RANBP9 – Ran-binding protein 9 in Sus scrofa

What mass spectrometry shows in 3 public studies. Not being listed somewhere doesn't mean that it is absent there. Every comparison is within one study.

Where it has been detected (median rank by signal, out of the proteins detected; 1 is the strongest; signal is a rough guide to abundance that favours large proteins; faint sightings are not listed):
anterior pituitary cells	#3600 of 6400 (1 study)
pancreatic ductal organoids	#4700 of 8300 (1 study)
lung	#4100 of 6100 (1 study)